XP_017275280.1 high mobility group nucleosome-binding domain-containing protein 5, Kryptolebias marmoratus

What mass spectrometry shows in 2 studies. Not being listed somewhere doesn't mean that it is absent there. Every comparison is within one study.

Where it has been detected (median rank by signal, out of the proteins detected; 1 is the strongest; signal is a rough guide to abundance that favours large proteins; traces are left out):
• forebrain [rank 120 of 1200 (1 study)]
• brain [rank 170 of 810 (1 study)]
• gonad [rank 150 of 370 (1 study)]
• liver [rank 340 of 800 (1 study)]